Title: HSPA14 (Heat shock 70 kDa protein 14), Gallus gallus

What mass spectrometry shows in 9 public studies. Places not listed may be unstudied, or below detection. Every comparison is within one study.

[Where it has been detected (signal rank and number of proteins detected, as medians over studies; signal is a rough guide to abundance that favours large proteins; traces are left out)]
- midbrain: no. 1100 of 5800 (1 study)
- DT40 cells: no. 1200 of 5100 (2 studies, 870 to 1600)
- bursa of Fabricius (Gallus gallus with Reticuloendotheliosis virus): no. 1400 of 5600 (1 study)
- embryonic fibroblasts: no. 1300 of 2300 (1 study)
- chondrogenic micromass culture: no. 2500 of 5900 (1 study)
- liver: no. 2700 of 5300 (1 study)
- brain: no. 3100 of 6300 (1 study)

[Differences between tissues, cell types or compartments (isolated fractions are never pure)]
- Gallus gallus embryo cells | migrasomes (trypsin) vs cell body | 1.4-fold lower (n=2)